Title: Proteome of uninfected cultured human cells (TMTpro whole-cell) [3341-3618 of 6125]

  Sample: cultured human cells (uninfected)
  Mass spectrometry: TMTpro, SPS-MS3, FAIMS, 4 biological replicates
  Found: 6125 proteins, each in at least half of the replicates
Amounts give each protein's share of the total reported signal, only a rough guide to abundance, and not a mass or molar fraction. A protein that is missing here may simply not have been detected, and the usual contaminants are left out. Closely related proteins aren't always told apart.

rank	gene_name	accession	name	share (ppm)
3341	INTS11	Q5TA45	Integrator complex subunit 11	31
3342	DHCR24	Q15392	Delta(24)-sterol reductase	31
3343	RSRC2	Q7L4I2	Arginine/serine-rich coiled-coil protein 2	31
3344	RNF113A	O15541	E3 ubiquitin-protein ligase RNF113A	31
3345	ISOC2	Q96AB3	Isochorismatase domain-containing protein 2	31
3346	PCNT	O95613	Pericentrin	31
3347	ORC1	Q13415	Origin recognition complex subunit 1	31
3348	EXO1	Q9UQ84	Exonuclease 1	30
3349	ORC3	Q9UBD5	Origin recognition complex subunit 3	30
3350	CHMP2B	Q9UQN3	Charged multivesicular body protein 2b	30
3351	MOCOS	Q96EN8	Molybdenum cofactor sulfurase	30
3352	REXO1	Q8N1G1	RNA exonuclease 1 homolog	30
3353	CTDP1	Q9Y5B0	RNA polymerase II subunit A C-terminal domain phosphatase	30
3354	SMN1	Q16637	Survival motor neuron protein	30
3355	TUBB2A/TUBB2B	Q13885	Tubulin beta-2A chain	30
3356	CASP7	P55210	Caspase-7	30
3357	IST1	P53990	IST1 homolog	30
3358	CNOT2	Q9NZN8	CCR4-NOT transcription complex subunit 2	30
3359	COL18A1	P39060	Collagen alpha-1(XVIII) chain	30
3360	FBXO22	Q8NEZ5	F-box only protein 22	30
3361	HSF1	Q00613	Heat shock factor protein 1	30
3362	LRRC40	Q9H9A6	Leucine-rich repeat-containing protein 40	30
3363	NFXL1	Q6ZNB6	NF-X1-type zinc finger protein NFXL1	30
3364	POLA2	Q14181	DNA polymerase alpha subunit B	30
3365	FAHD2A/FAHD2B	Q96GK7	Oxaloacetate tautomerase FAHD2A, mitochondrial	30
3366	NME6	O75414	Nucleoside diphosphate kinase 6	30
3367	GON4L	Q3T8J9	GON-4-like protein	30
3368	ADGRG6	Q86SQ4	Adhesion G-protein coupled receptor G6	30
3369	PHF2	O75151	Lysine-specific demethylase PHF2	30
3370	EAF1	Q96JC9	ELL-associated factor 1	30
3371	TYMP	P19971	Thymidine phosphorylase	30
3372	SNAPIN	O95295	SNARE-associated protein Snapin	30
3373	MOB1B/MOB1A	Q7L9L4	MOB kinase activator 1B	30
3374	VAMP7	P51809	Vesicle-associated membrane protein 7	30
3375	MCEE	Q96PE7	Methylmalonyl-CoA epimerase, mitochondrial	30
3376	BCAM	P50895	Basal cell adhesion molecule	30
3377	KLF16	Q9BXK1	Krueppel-like factor 16	30
3378	HIRA	P54198	Protein HIRA	30
3379	ABCF3	Q9NUQ8	ATP-binding cassette sub-family F member 3	30
3380	GTPBP3	Q969Y2	5-taurinomethyluridine-[tRNA] synthase subunit GTPB3, mitochondrial	30
3381	SUN2	Q9UH99	SUN domain-containing protein 2	30
3382	TMEM87A	Q8NBN3	Transmembrane protein 87A	30
3383	STRN	O43815	Striatin	30
3384	VTI1B	Q9UEU0	Vesicle transport through interaction with t-SNAREs homolog 1B	30
3385	TMEM126A	Q9H061	Transmembrane protein 126A	30
3386	AFG2B	Q9BVQ7	ATPase family gene 2 protein homolog B	30
3387	UQCRQ	O14949	Cytochrome b-c1 complex subunit 8	30
3388	MAEA	Q7L5Y9	E3 ubiquitin-protein transferase MAEA	30
3389	GNE	Q9Y223	Bifunctional UDP-N-acetylglucosamine 2-epimerase/N-acetylmannosamine kinase	30
3390	SNRPA	P09012	U1 small nuclear ribonucleoprotein A	30
3391	CIC	Q96RK0	Protein capicua homolog	29
3392	NDUFA2	O43678	NADH dehydrogenase [ubiquinone] 1 alpha subcomplex subunit 2	29
3393	THUMPD1	Q9NXG2	THUMP domain-containing protein 1	29
3394	TUBA4A	P68366	Tubulin alpha-4A chain	29
3395	LSM14B	Q9BX40	Protein LSM14 homolog B	29
3396	FLVCR1	Q9Y5Y0	Choline/ethanolamine transporter FLVCR1	29
3397	ASXL2	Q76L83	Putative Polycomb group protein ASXL2	29
3398	MBIP	Q9NS73	MAP3K12-binding inhibitory protein 1	29
3399	CIR1	Q86X95	Corepressor interacting with RBPJ 1	29
3400	C19orf25	Q9UFG5	UPF0449 protein C19orf25	29
3401	YEATS2	Q9ULM3	YEATS domain-containing protein 2	29
3402	HSPG2	P98160	Basement membrane-specific heparan sulfate proteoglycan core protein	29
3403	NDRG3	Q9UGV2	Protein NDRG3	29
3404	TARBP1	Q13395	tRNA (guanosine(18)-2'-O)-methyltransferase TARBP1	29
3405	SLC12A4	Q9UP95	Solute carrier family 12 member 4	29
3406	CWC22	Q9HCG8	Pre-mRNA-splicing factor CWC22 homolog	29
3407	CSNK1E	P49674	Casein kinase I isoform epsilon	29
3408	TSN	Q15631	Translin	29
3409	ERCC5	P28715	DNA excision repair protein ERCC-5	29
3410	AFF4	Q9UHB7	AF4/FMR2 family member 4	29
3411	CKS1B	P61024	Cyclin-dependent kinases regulatory subunit 1	29
3412	ICAM1	P05362	Intercellular adhesion molecule 1	29
3413	SEPTIN8	Q92599	Septin-8	29
3414	PRPF38A	Q8NAV1	Pre-mRNA-splicing factor 38A	29
3415	PLBD2	Q8NHP8	Putative phospholipase B-like 2	29
3416	AK6	Q9Y3D8	Adenylate kinase isoenzyme 6	29
3417	MCU	Q8NE86	Calcium uniporter protein, mitochondrial	29
3418	CEP97	Q8IW35	Centrosomal protein of 97 kDa	29
3419	GSTM3	P21266	Glutathione S-transferase Mu 3	29
3420	LRRFIP2	Q9Y608	Leucine-rich repeat flightless-interacting protein 2	29
3421	SDF2	Q99470	Stromal cell-derived factor 2	29
3422	AP2A2	O94973	AP-2 complex subunit alpha-2	29
3423	MAX	P61244	Protein max	29
3424	URB1	O60287	Nucleolar pre-ribosomal-associated protein 1	29
3425	AIDA	Q96BJ3	Axin interactor, dorsalization-associated protein	29
3426	DRAP1	Q14919	Dr1-associated corepressor	29
3427	TNFRSF10A	O00220	Tumor necrosis factor receptor superfamily member 10A	29
3428	TAMM41	Q96BW9	Phosphatidate cytidylyltransferase, mitochondrial	29
3429	POLR3E	Q9NVU0	DNA-directed RNA polymerase III subunit RPC5	28
3430	CETN2	P41208	Centrin-2	28
3431	CTBP2	P56545	C-terminal-binding protein 2	28
3432	VPS25	Q9BRG1	Vacuolar protein-sorting-associated protein 25	28
3433	TIMM29	Q9BSF4	Mitochondrial import inner membrane translocase subunit Tim29	28
3434	NDUFB4	O95168	NADH dehydrogenase [ubiquinone] 1 beta subcomplex subunit 4	28
3435	SRXN1	Q9BYN0	Sulfiredoxin-1	28
3436	ACBD6	Q9BR61	Acyl-CoA-binding domain-containing protein 6	28
3437	KPNA3	O00505	Importin subunit alpha-4	28
3438	PPIC	P45877	Peptidyl-prolyl cis-trans isomerase C	28
3439	ADCY9	O60503	Adenylate cyclase type 9	28
3440	SIRT1	Q96EB6	NAD-dependent protein deacetylase sirtuin-1	28
3441	EMC4	Q5J8M3	ER membrane protein complex subunit 4	28
3442	FTO	Q9C0B1	Alpha-ketoglutarate-dependent dioxygenase FTO	28
3443	RIOK1	Q9BRS2	Serine/threonine-protein kinase RIO1	28
3444	SREK1	Q8WXA9	Splicing regulatory glutamine/lysine-rich protein 1	28
3445	POLR2H	P52434	DNA-directed RNA polymerases I, II, and III subunit RPABC3	28
3446	SURF1	Q15526	Surfeit locus protein 1	28
3447	ZFP91	Q96JP5	E3 ubiquitin-protein ligase ZFP91	28
3448	STK38	Q15208	Serine/threonine-protein kinase 38	28
3449	ARAP1	Q96P48	Arf-GAP with Rho-GAP domain, ANK repeat and PH domain-containing protein 1	28
3450	ZC3H7B	Q9UGR2	Zinc finger CCCH domain-containing protein 7B	28
3451	PIGT	Q969N2	GPI-anchor transamidase component PIGT	28
3452	TMEM131	Q92545	Transmembrane protein 131	28
3453	DNMT3A	Q9Y6K1	DNA (cytosine-5)-methyltransferase 3A	28
3454	BNIP1	Q12981	Vesicle transport protein SEC20	28
3455	CHEK1	O14757	Serine/threonine-protein kinase Chk1	28
3456	CLK1	P49759	Dual specificity protein kinase CLK1	28
3457	LIG4	P49917	DNA ligase 4	28
3458	EFNA1	P20827	Ephrin-A1	28
3459	SQOR	Q9Y6N5	Sulfide:quinone oxidoreductase, mitochondrial	28
3460	TANC2	Q9HCD6	Protein TANC2	28
3461	PSMD8	P48556	26S proteasome non-ATPase regulatory subunit 8	28
3462	MID1IP1	Q9NPA3	Mid1-interacting protein 1	28
3463	STXBP2	Q15833	Syntaxin-binding protein 2	28
3464	ARHGEF10	O15013	Rho guanine nucleotide exchange factor 10	28
3465	SIPA1L1	O43166	Signal-induced proliferation-associated 1-like protein 1	28
3466	VIPAS39	Q9H9C1	Spermatogenesis-defective protein 39 homolog	28
3467	NDUFB8	O95169	NADH dehydrogenase [ubiquinone] 1 beta subcomplex subunit 8, mitochondrial	28
3468	ARSB	P15848	Arylsulfatase B	28
3469	SPRYD3	Q8NCJ5	SPRY domain-containing protein 3	28
3470	IRGQ	Q8WZA9	Immunity-related GTPase family Q protein	28
3471	DOHH	Q9BU89	Deoxyhypusine hydroxylase	28
3472	TRIM56	Q9BRZ2	E3 ubiquitin-protein ligase TRIM56	28
3473	DICER1	Q9UPY3	Endoribonuclease Dicer	28
3474	RSBN1	Q5VWQ0	Lysine-specific demethylase 9	28
3475	CCNB1	P14635	G2/mitotic-specific cyclin-B1	28
3476	SETDB1	Q15047	Histone-lysine N-methyltransferase SETDB1	28
3477	TJP2	Q9UDY2	Tight junction protein 2	28
3478	BRCA2	P51587	Breast cancer type 2 susceptibility protein	27
3479	GBA1	P04062	Lysosomal acid glucosylceramidase	27
3480	GNG12	Q9UBI6	Guanine nucleotide-binding protein G(I)/G(S)/G(O) subunit gamma-12	27
3481	SELENOO	Q9BVL4	Protein adenylyltransferase SelO, mitochondrial	27
3482	CUSTOS	Q96C57	Protein CUSTOS	27
3483	PTPRK	Q15262	Receptor-type tyrosine-protein phosphatase kappa	27
3484	WDR26	Q9H7D7	WD repeat-containing protein 26	27
3485	HERC2	O95714	E3 ubiquitin-protein ligase HERC2	27
3486	LAMA5	O15230	Laminin subunit alpha-5	27
3487	PRKAB1	Q9Y478	5'-AMP-activated protein kinase subunit beta-1	27
3488	HDHD3	Q9BSH5	Haloacid dehalogenase-like hydrolase domain-containing protein 3	27
3489	RNASEH1	O60930	Ribonuclease H1	27
3490	CUTA	O60888	Protein CutA	27
3491	CAPNS1	P04632	Calpain small subunit 1	27
3492	PLEKHA2	Q9HB19	Pleckstrin homology domain-containing family A member 2	27
3493	RIPOR1	Q6ZS17	Rho family-interacting cell polarization regulator 1	27
3494	PGGT1B	P53609	Geranylgeranyl transferase type-1 subunit beta	27
3495	N4BP3	O15049	NEDD4-binding protein 3	27
3496	USP21	Q9UK80	Ubiquitin carboxyl-terminal hydrolase 21	27
3497	NUS1	Q96E22	Dehydrodolichyl diphosphate synthase complex subunit NUS1	27
3498	PITHD1	Q9GZP4	PITH domain-containing protein 1	27
3499	BLVRA	P53004	Biliverdin reductase A	27
3500	CHD2	O14647	Chromodomain-helicase-DNA-binding protein 2	27
3501	CSK	P41240	Tyrosine-protein kinase CSK	27
3502	CLP1	Q92989	Polyribonucleotide 5'-hydroxyl-kinase Clp1	27
3503	SVIL	O95425	Supervillin	27
3504	PIGBOS1	A0A0B4J2F0	Protein PIGBOS1	27
3505	DOT1L	Q8TEK3	Histone-lysine N-methyltransferase, H3 lysine-79 specific	27
3506	DYNC1I2	Q13409	Cytoplasmic dynein 1 intermediate chain 2	27
3507	ZNF532	Q9HCE3	Zinc finger protein 532	27
3508	EEFSEC	P57772	Selenocysteine-specific elongation factor	27
3509	SZRD1	Q7Z422	SUZ RNA-binding domain-containing	27
3510	MED25	Q71SY5	Mediator of RNA polymerase II transcription subunit 25	27
3511	PHC3	Q8NDX5	Polyhomeotic-like protein 3	27
3512	ABCC1	P33527	Multidrug resistance-associated protein 1	27
3513	OSBPL11	Q9BXB4	Oxysterol-binding protein-related protein 11	27
3514	MCTP2	Q6DN12	Multiple C2 and transmembrane domain-containing protein 2	27
3515	STK10	O94804	Serine/threonine-protein kinase 10	27
3516	GNAO1	P09471	Guanine nucleotide-binding protein G(o) subunit alpha	27
3517	AUH	Q13825	Methylglutaconyl-CoA hydratase, mitochondrial	27
3518	NOPCHAP1	Q8N5I9	NOP protein chaperone 1	27
3519	HAUS6	Q7Z4H7	HAUS augmin-like complex subunit 6	27
3520	LPCAT1	Q8NF37	Lysophosphatidylcholine acyltransferase 1	27
3521	UTP6	Q9NYH9	U3 small nucleolar RNA-associated protein 6 homolog	27
3522	ADARB1	P78563	Double-stranded RNA-specific editase 1	27
3523	USP22/USP27X	Q9UPT9	Ubiquitin carboxyl-terminal hydrolase 22	27
3524	SMC6	Q96SB8	Structural maintenance of chromosomes protein 6	27
3525	FGFR1	P11362	Fibroblast growth factor receptor 1	27
3526	PALM	O75781	Paralemmin-1	26
3527	POMP	Q9Y244	Proteasome maturation protein	26
3528	PISD	Q9UG56	Phosphatidylserine decarboxylase proenzyme, mitochondrial	26
3529	UBA52	P62987	Ubiquitin-ribosomal protein eL40 fusion protein	26
3530	ERVK3-1	B3KNS4	Endogenous retrovirus group K3 member 1	26
3531	TBC1D4	O60343	TBC1 domain family member 4	26
3532	NEU1	Q99519	Sialidase-1	26
3533	C11orf68	Q9H3H3	UPF0696 protein C11orf68	26
3534	BIRC2	Q13490	Baculoviral IAP repeat-containing protein 2	26
3535	ADNP2	Q6IQ32	Activity-dependent neuroprotector homeobox protein 2	26
3536	VTA1	Q9NP79	Vacuolar protein sorting-associated protein VTA1 homolog	26
3537	TBK1	Q9UHD2	Serine/threonine-protein kinase TBK1	26
3538	NT5C3A	Q9H0P0	Cytosolic 5'-nucleotidase 3A	26
3539	DIP2A	Q14689	Disco-interacting protein 2 homolog A	26
3540	PCCA	P05165	Propionyl-CoA carboxylase alpha chain, mitochondrial	26
3541	SBNO1	A3KN83	Protein strawberry notch homolog 1	26
3542	PLAUR	Q03405	Urokinase plasminogen activator surface receptor	26
3543	AHDC1	Q5TGY3	Transcription factor Gibbin	26
3544	MFAP3	P55082	Microfibril-associated glycoprotein 3	26
3545	MRPL32	Q9BYC8	Large ribosomal subunit protein bL32m	26
3546	MYO5A	Q9Y4I1	Unconventional myosin-Va	26
3547	FGFR1OP2	Q9NVK5	FGFR1 oncogene partner 2	26
3548	LAS1L	Q9Y4W2	Ribosomal biogenesis protein LAS1L	26
3549	ZNHIT6	Q9NWK9	Box C/D snoRNA protein 1	26
3550	CLPTM1L	Q96KA5	Lipid scramblase CLPTM1L	26
3551	NAGK	Q9UJ70	N-acetyl-D-glucosamine kinase	26
3552	TANC1	Q9C0D5	Protein TANC1	26
3553	ERLEC1	Q96DZ1	Endoplasmic reticulum lectin 1	26
3554	TARBP2	Q15633	RISC-loading complex subunit TARBP2	26
3555	TMUB1	Q9BVT8	Transmembrane and ubiquitin-like domain-containing protein 1	26
3556	ADK	P55263	Adenosine kinase	26
3557	BBX	Q8WY36	HMG box transcription factor BBX	26
3558	SF3B6	Q9Y3B4	Splicing factor 3B subunit 6	26
3559	GOSR1	O95249	Golgi SNAP receptor complex member 1	26
3560	PRKACA	P17612	cAMP-dependent protein kinase catalytic subunit alpha	26
3561	STX10	O60499	Syntaxin-10	26
3562	PML	P29590	Protein PML	26
3563	MICA	Q29983	MHC class I polypeptide-related sequence A	26
3564	TMEM201	Q5SNT2	Transmembrane protein 201	26
3565	CDC123	O75794	Translation initiation factor eIF2 assembly protein	26
3566	MCM10	Q7L590	Protein MCM10 homolog	26
3567	PPP4C	P60510	Serine/threonine-protein phosphatase 4 catalytic subunit	26
3568	PCCB	P05166	Propionyl-CoA carboxylase beta chain, mitochondrial	26
3569	SELENOF	O60613	Selenoprotein F	26
3570	TMEM263	Q8WUH6	Transmembrane protein 263	26
3571	KMT5B	Q4FZB7	Histone-lysine N-methyltransferase KMT5B	26
3572	SEC23B	Q15437	Protein transport protein Sec23B	26
3573	SEL1L	Q9UBV2	Protein sel-1 homolog 1	26
3574	WRN	Q14191	Bifunctional 3'-5' exonuclease/ATP-dependent helicase WRN	26
3575	ATAD3B	Q5T9A4	ATPase family AAA domain-containing protein 3B	26
3576	RPS6KA1	Q15418	Ribosomal protein S6 kinase alpha-1	26
3577	H2BC1	Q96A08	Histone H2B type 1-A	26
3578	RAD23A	P54725	UV excision repair protein RAD23 homolog A	26
3579	ACSF3	Q4G176	Malonate--CoA ligase ACSF3, mitochondrial	26
3580	MED6	O75586	Mediator of RNA polymerase II transcription subunit 6	26
3581	BORCS6	Q96GS4	BLOC-1-related complex subunit 6	26
3582	FLAD1	Q8NFF5	FAD synthase	26
3583	RGS10	O43665	Regulator of G-protein signaling 10	26
3584	RNF13	O43567	E3 ubiquitin-protein ligase RNF13	25
3585	CARM1	Q86X55	Histone-arginine methyltransferase CARM1	25
3586	DDX20	Q9UHI6	Probable ATP-dependent RNA helicase DDX20	25
3587	CTPS2	Q9NRF8	CTP synthase 2	25
3588	INTS7	Q9NVH2	Integrator complex subunit 7	25
3589	CARHSP1	Q9Y2V2	Calcium-regulated heat-stable protein 1	25
3590	BRD9	Q9H8M2	Bromodomain-containing protein 9	25
3591	SLC25A10	Q9UBX3	Mitochondrial dicarboxylate carrier	25
3592	PEX1	O43933	Peroxisomal ATPase PEX1	25
3593	P4HA3	Q7Z4N8	Prolyl 4-hydroxylase subunit alpha-3	25
3594	CENPT	Q96BT3	Centromere protein T	25
3595	ANKFY1	Q9P2R3	Rabankyrin-5	25
3596	TTI2	Q6NXR4	TELO2-interacting protein 2	25
3597	KAT8	Q9H7Z6	Histone acetyltransferase KAT8	25
3598	HACD3	Q9P035	Very-long-chain (3R)-3-hydroxyacyl-CoA dehydratase 3	25
3599	STX7	O15400	Syntaxin-7	25
3600	TNIP1	Q15025	TNFAIP3-interacting protein 1	25
3601	MRPL10	Q7Z7H8	Large ribosomal subunit protein uL10m	25
3602	MPP7	Q5T2T1	MAGUK p55 subfamily member 7	25
3603	CIAO1	O76071	Probable cytosolic iron-sulfur protein assembly protein CIAO1	25
3604	ABHD14B	Q96IU4	Putative protein-lysine deacylase ABHD14B	25
3605	SMAD5	Q99717	Mothers against decapentaplegic homolog 5	25
3606	STIM2	Q9P246	Stromal interaction molecule 2	25
3607	CDK5RAP1	Q96SZ6	Mitochondrial tRNA methylthiotransferase CDK5RAP1	25
3608	RPRD1A	Q96P16	Regulation of nuclear pre-mRNA domain-containing protein 1A	25
3609	B4GALT4	O60513	Beta-1,4-galactosyltransferase 4	25
3610	SCYL2	Q6P3W7	SCY1-like protein 2	25
3611	BUD13	Q9BRD0	BUD13 homolog	25
3612	PRMT7	Q9NVM4	Protein arginine N-methyltransferase 7	25
3613	ABHD10	Q9NUJ1	Palmitoyl-protein thioesterase ABHD10, mitochondrial	25
3614	CHTF18	Q8WVB6	Chromosome transmission fidelity protein 18 homolog	25
3615	PM20D2	Q8IYS1	Xaa-Arg dipeptidase	25
3616	NHSL3	Q9P206	NHS-like protein 3	25
3617	NSL1	Q96IY1	Kinetochore-associated protein NSL1 homolog	25
3618	RAB3GAP2	Q9H2M9	Rab3 GTPase-activating protein non-catalytic subunit	25